ADCY6 (Adenylate cyclase type 6) in Homo sapiens

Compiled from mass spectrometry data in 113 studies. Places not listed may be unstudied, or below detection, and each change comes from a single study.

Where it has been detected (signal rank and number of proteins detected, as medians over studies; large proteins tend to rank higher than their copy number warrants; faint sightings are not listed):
blood platelets [rank 760 of 2600 (4 studies, 480 to 1000)]
platelets [rank 890 of 3100 (5 studies, 720 to 1200)]
subcutaneous adipose tissue [rank 1500 of 3900 (1 study)]
DKFZ-BT40 cells [rank 2000 of 5600 (1 study)]
pelvis [rank 2400 of 5400 (1 study)]
cardiac organoids [rank 2800 of 6600 (1 study)]
peripheral blood mononuclear cells [rank 2900 of 6500 (2 studies, 2600 to 3300)]
vertebra [rank 2800 of 5700 (1 study)]
adrenal gland [rank 3100 of 6900 (2 studies, 3000 to 3100)]
heart left ventricle [rank 3100 of 6800 (2 studies, 2800 to 3400)]
iPSC-derived cardiomyocytes [rank 3100 of 6000 (3 studies, 1400 to 4000)]
DKFZ-BT66 cells [rank 3300 of 5700 (1 study)]
iPSC-derived neural cells [rank 4100 of 8300 (1 study)]
iPSC-derived cortical neurons [rank 3100 of 4600 (1 study)]
D283 Med cells [rank 4600 of 9600 (1 study)]
22Rv1 cells [rank 4200 of 7300 (1 study)]
renal proximal tubular epithelial cells (Homo sapiens with BK polyomavirus) [rank 4300 of 7500 (1 study)]
Huh7 cells (Homo sapiens with SARS coronavirus) [rank 4000 of 6500 (1 study)]
OV231 cells [rank 4300 of 7200 (1 study)]
NCI-H1568 cells [rank 4300 of 7200 (1 study)]
renal proximal tubular epithelial cells [rank 4500 of 7500 (1 study)]
hESC-derived organoids [rank 4400 of 7200 (1 study)]
T47D cells [rank 4300 of 6900 (1 study)]
induced hepatocytes [rank 4000 of 5900 (1 study)]
iPSC-derived neurons [rank 4800 of 8100 (3 studies, 4600 to 5000)]
myocardium [rank 4100 of 6000 (1 study)]
valve interstitial cells [rank 4700 of 7600 (1 study)]
BT-20 cells [rank 4900 of 8100 (1 study)]
kidney [rank 4500 of 6400 (1 study)]
OVCAR-3 cells [rank 5200 of 8700 (2 studies, 4700 to 5700)]
thoracic aorta [rank 4600 of 6800 (1 study)]
Huh7 cells (Homo sapiens with MERS coronavirus) [rank 4600 of 6900 (1 study)]
urothelial cells (Homo sapiens with BK polyomavirus) [rank 4900 of 7500 (1 study)]
KM12C cells [rank 4700 of 6800 (1 study)]
Flp-In T-REx 293 cells [rank 5200 of 8300 (1 study)]
kidney tubulointerstitium [rank 4700 of 6800 (1 study)]
LM2 cells [rank 4800 of 7100 (1 study)]
Huh7 cells [rank 5000 of 7600 (3 studies, 4700 to 6900)]
MCF10A cells [rank 5100 of 7800 (2 studies, 4300 to 5800)]
urothelial cells [rank 5000 of 7500 (1 study)]
cerebral organoids [rank 5100 of 7800 (1 study)]
Huh7 cells (Homo sapiens with Severe acute respiratory syndrome coronavirus 2) [rank 5000 of 7600 (1 study)]
NB1 cells [rank 5300 of 8300 (2 studies, 4400 to 6200)]
kidney tubular epithelial cells [rank 5600 of 9200 (1 study)]
Ewing sarcoma cells [rank 5000 of 7300 (1 study)]
embryonic stem cells [rank 5600 of 8900 (1 study)]
breast [rank 5000 of 7300 (1 study)]
blood outgrowth endothelial cells [rank 5400 of 8300 (1 study)]
prostate cancer cells [rank 5900 of 9600 (1 study)]
LPS141 cells [rank 5500 of 8200 (1 study)]
HUVEC [rank 5800 of 8900 (2 studies, 5700 to 5900)]
SH-SY5Y cells [rank 6000 of 9400 (3 studies, 4900 to 6300)]
HEK293 cells [rank 5900 of 8900 (3 studies, 5800 to 6000)]
SEM cells [rank 5700 of 8100 (1 study)]
embryoid bodies [rank 6000 of 8900 (1 study)]
MDA-MB-468 cells [rank 6600 of 11000 (1 study)]
LS180 cells [rank 6700 of 11000 (1 study)]
T-REx-293 cells [rank 6100 of 8900 (1 study)]
HCT116 cells [rank 6900 of 11000 (1 study)]

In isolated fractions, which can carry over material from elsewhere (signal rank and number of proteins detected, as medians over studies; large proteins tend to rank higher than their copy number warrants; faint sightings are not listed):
SUP-B15 cells, cell surface [rank 140 of 2300 (1 study)]
SEM cells, cell surface [rank 180 of 2400 (1 study)]
TOM-1 cells, cell surface [rank 210 of 2300 (1 study)]
B-ALL cell lines, cell surface [rank 170 of 750 (1 study)]
RS4;11 cells, cell surface [rank 400 of 2600 (1 study)]
MCF-12F cells, mitochondria [rank 400 of 2100 (1 study)]
pancreatic stellate cells, cell surface [rank 430 of 1800 (1 study)]
plasma cells, cell surface [rank 630 of 3500 (1 study)]
blood plasma, extracellular vesicles [rank 490 of 1900 (2 studies, 230 to 740)]
REH cells, cell surface [rank 540 of 2300 (1 study)]
NB-EBC1 cells, plasma membrane [rank 1500 of 5000 (1 study)]

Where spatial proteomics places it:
plasma membrane [U2OS cells, NCI-H322 cells, U251 cells, HEK293 cells, SGBS adipocytes, SGBS preadipocytes, iNeurons]

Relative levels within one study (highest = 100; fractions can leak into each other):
ovary cancer cell lines 100, kidney cancer cell lines 89, central nervous system cancer cell lines 75, endometrium cancer cell lines 70, down to haematopoietic and lymphoid cancer cell lines 21
SK-BR-3 cells 100, LCC2 cells 67, HCC70 cells 60, HCC1569 cells 56, down to HCC1954 cells 49
T47D cells 100, HCC1419 cells 78, CAL-51 cells 58, BT-20 cells 48, down to HCC1143 cells 37
MDA-MB-453 cells 100, SUM185PE cells 83, BT-549 cells 55, HCC1599 cells 50, down to HCC1937 cells 45
SEM cells cell surface 100, SUP-B15 cells cell surface 97, TOM-1 cells cell surface 86, RS4;11 cells cell surface 24, down to KOPN-8 cells cell surface 1
SUP-B15 cells 100, COG-LL-355h cells 85, SEM cells 71, TMD5 cells 59, down to MOLT-17 cells 10
adipocytes 100, white adipose tissue 62, stromal vascular fraction 30
fractions of neural stem cells: nucleus 100, whole 57, cytosol 44
fractions of HEK293T cells: REEP5-positive ER membrane vesicles 100, microsomes 38, whole 14
fractions of HEK293T cells: SEC61b-positive ER membrane vesicles 100, microsomes 42, whole 27

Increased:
osteogenic induction for 14 days vs growth medium (day 0), mock control cells [human ASC/TERT1 adipose-derived mesenchymal stem cells carrying an empty vector]: quantified only in mock day 14 (n=3)
osteogenic induction for 14 days vs growth medium (day 0), control shRNA cells [human ASC/TERT1 adipose-derived mesenchymal stem cells carrying a control shRNA vector]: quantified only in shCtrl day 14 (n=3)
YRDC knockdown vs control knockdown, both in high threonine medium [human GSC456 glioblastoma stem cells]: 1.3× (n=4)
gefitinib-resistant HCC827/GR vs parental HCC827 [human HCC827 lung adenocarcinoma cells]: quantified only in GR resistant (n=3)
ATP5F1B knockout vs wild type [human HEK293 cells]: quantified only in ATP5F1B KO (n=3)
chronic heat stress 39 °C for 4 days vs 37 °C, wild type [human HEK293T cells]: 2× (n=3)
MG132 (from 2 h after infection) vs no MG132, in vaccinia virus infection at 12 h [human HFFF-TERT fibroblasts]: 1.6× (n=3)
serum starvation (0.01% FBS, 1 day) vs complete medium [proliferative early-passage human IMR90 lung fibroblasts]: 1.9× (n=3)
induced hepatocytes vs iPSCs, both control [induced hepatocytes differentiated from human iPSCs in culture vs human induced pluripotent stem cells]: 2.5× (n=5)
day 2 vs day 0 of neuronal differentiation [H9 human embryonic stem cells differentiating into induced neurons by NGN2 induction]: 2× (n=2)
day 4 vs day 0 of neuronal differentiation [H9 human embryonic stem cells differentiating into induced neurons by NGN2 induction]: 2.6× (n=2)
day 6 vs day 0 of neuronal differentiation [H9 human embryonic stem cells differentiating into induced neurons by NGN2 induction]: 2.8× (n=2)
day 8 vs day 0 of neuronal differentiation [H9 human embryonic stem cells differentiating into induced neurons by NGN2 induction]: 2.3× (n=2); this study has 2 more such comparisons
day 7 of neuronal induction vs undifferentiated iPSCs [human iPSC-derived cells carrying doxycycline-inducible NGN2, cultured feeder-free]: quantified only in Day 7 neurons (n=3)
day 14 of neuronal induction vs undifferentiated iPSCs [human iPSC-derived cells carrying doxycycline-inducible NGN2, cultured feeder-free]: quantified only in Day 14 neurons (n=3)
iPSC 201B7 vs parental dermal fibroblasts [human induced pluripotent stem cells 201B7 vs human dermal fibroblasts HDF1388 in culture]: quantified only in iPSC (n=3)
day 17 of differentiation vs day 0 [human induced pluripotent stem cells differentiated into keratinocytes in culture]: 2× (n=5)
day 3 of neuronal differentiation vs undifferentiated iPSCs [human KOLF2.1J iPSCs differentiated into neurons in culture]: 2.2× (n=5)
day 7 of neuronal differentiation vs undifferentiated iPSCs [human KOLF2.1J iPSCs differentiated into neurons in culture]: 2.6× (n=5)
day 10 of neuronal differentiation vs undifferentiated iPSCs [human KOLF2.1J iPSCs differentiated into neurons in culture]: 4.3× (n=5)
day 14 of neuronal differentiation vs undifferentiated iPSCs [human KOLF2.1J iPSCs differentiated into neurons in culture]: 6.4× (n=5); this study has 2 more such comparisons
day 7 of differentiation vs day 0 iPSCs [human Ff-I01 iPSCs differentiated into hepatocyte-like cells in 2D culture]: 2.1× (n=3)
day 9 of differentiation vs day 0 iPSCs [human Ff-I01 iPSCs differentiated into hepatocyte-like cells in 2D culture]: 2.6× (n=3)
day 11 of differentiation vs day 0 iPSCs [human Ff-I01 iPSCs differentiated into hepatocyte-like cells in 2D culture]: 3.1× (n=3)
day 13 of differentiation vs day 0 iPSCs [human Ff-I01 iPSCs differentiated into hepatocyte-like cells in 2D culture]: 5.7× (n=3); this study has 2 more such comparisons
pitavastatin (24 h) vs DMSO, in LacZ-expressing cells [chronically BRAF-inhibitor adapted human K029A melanoma cells]: 1.3× (n=3)
5 uM brequinar (24 h) vs DMSO [human PaTu-8902 pancreatic cancer cells]: 1.4× (n=3)
5 uM brequinar (7 days) vs DMSO [human PaTu-8902 pancreatic cancer cells]: 1.5× (n=3)
differentiation for 10 days vs undifferentiated, wild type [human SH-SY5Y neuroblastoma cells]: 1.6× (n=3)
hypoxia vs normoxia, both at pH 6.4 [human SW1222 colorectal cancer cells]: 2× (n=3)
acidic pH 6.4 vs pH 7.4, both in hypoxia [human SW1222 colorectal cancer cells]: 2.2× (n=3)
1 nM R1881 for 28 h vs DMSO [human VCaP prostate cancer cells after 2 days in hormone-deprived medium]: 2× (n=3)

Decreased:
7 days storage vs immediate processing, citrate tube [large extracellular vesicles isolated from blood plasma of healthy adults]: quantified only in Citrate 0 d (n=3)
triple-negative breast tumor vs matched adjacent non-tumor tissue [surgically resected breast tissue from patients with triple-negative breast cancer]: 1.6× (n=9)
CL1-5 cell line vs CL1-0 cell line [membrane proteins from human lung adenocarcinoma cell lines]: 2.7× (n=3)
10 µM TBBPA vs DMSO (8 days) [in vitro differentiated human SGBS adipocytes]: 2.7× (n=4)
10 µM TBBPS vs DMSO (8 days) [in vitro differentiated human SGBS adipocytes]: 1.5× (n=4)
10 µM TCBPA vs DMSO (8 days) [in vitro differentiated human SGBS adipocytes]: 1.7× (n=4)

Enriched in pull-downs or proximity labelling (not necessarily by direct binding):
Kir2.1 wild-type BioID vs transmembrane control BioID [BirA*-FLAG bait BioID streptavidin pull-downs from human Flp-In T-REx 293 cells]: quantified only in Kir2.1 WT (n=3)
biotinylated glycoproteins vs non-biotinylated background, parental cells [cell surface of human 293T cells]: 95× (n=4)
biotinylated glycoproteins vs non-biotinylated background, TECPR2 mutant cells [cell surface of human 293T cells]: 99× (n=4)

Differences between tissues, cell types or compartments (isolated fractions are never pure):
primary adipocytes vs stromal vascular fraction [Homo sapiens]: 2.9× higher (n=7)
nucleus vs cytosol [human neural stem cells]: 2.1× higher (n=4)
extracellular vesicles vs whole cell lysate [Homo sapiens trophectoderm stem cells]: quantified only in EVs (n=6)
whole adipose tissue vs stromal vascular fraction [Homo sapiens]: 2× higher (n=7)

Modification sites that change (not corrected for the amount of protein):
K558 ubiquitylation (GlyGly on lysine) (O43306): atrial fibrillation vs sinus rhythm [left atrial appendage tissue of patients undergoing cardiac valve surgery]: 1.8× higher (n=3)
K568 ubiquitylation (GlyGly on lysine) (O43306): atrial fibrillation vs sinus rhythm [left atrial appendage tissue of patients undergoing cardiac valve surgery]: 2.4× higher (n=3)
K934 ubiquitylation (GlyGly on lysine) (O43306): atrial fibrillation vs sinus rhythm [left atrial appendage tissue of patients undergoing cardiac valve surgery]: 3.5× higher (n=3)
S54 phosphorylation (O43306): DYRK1B-SFB overexpression (doxycycline, 36 h) vs DYRK1B control line [human RPE1 epithelial cells]: 2.1× lower (n=2)
S54 phosphorylation (O43306): DYRK1A(WT)-SFB overexpression vs parental [human RPE-1 retinal pigment epithelial cells]: 2× higher (n=4)
S54 phosphorylation (O43306): kinase-dead DYRK1A(K188R)-SFB vs wild-type DYRK1A-SFB overexpression [human RPE-1 retinal pigment epithelial cells]: 1.9× lower (n=4)
S54 phosphorylation (O43306): 4 days vs 0 min of differentiation [human pluripotent stem cells differentiating into cerebral organoids]: 1.5× higher (n=4)
S54 phosphorylation (O43306): 8 days vs 0 min of differentiation [human pluripotent stem cells differentiating into cerebral organoids]: 1.7× higher (n=4)
S576 phosphorylation (O43306): advanced heart failure vs non-failing control [left ventricle myocardium of adult humans]: 1.5× higher (n=8)
S576 phosphorylation (O43306): glucagon vs vehicle [human hepatocellular carcinoma cells, phosphopeptide-enriched]: 2.6× higher (n=4)
S576 phosphorylation (O43306): DYRK1A(WT)-SFB overexpression vs parental [human RPE-1 retinal pigment epithelial cells]: 1.8× higher (n=4)
S576 phosphorylation (O43306): kinase-dead DYRK1A(K188R)-SFB vs wild-type DYRK1A-SFB overexpression [human RPE-1 retinal pigment epithelial cells]: 1.6× lower (n=4)
S576 phosphorylation (O43306): 2 µM rosiglitazone vs solvent control [differentiated human SGBS adipocytes at day 12]: 3.7× higher (n=4)
S576 phosphorylation (O43306): differentiated adipocytes (solvent) vs preadipocytes [differentiated human SGBS adipocytes at day 12 vs human SGBS preadipocytes]: 2.2× higher (n=4)
S576 phosphorylation (O43306): LB-100 (4 µM, 12 h) vs untreated [human SW-480 colorectal adenocarcinoma cells]: 1.6× lower (n=4)
T614 phosphorylation (O43306): CRP-XL (10 µg/ml, 5 min) vs resting [washed blood platelets from healthy adult volunteers]: 1.5× lower (n=5)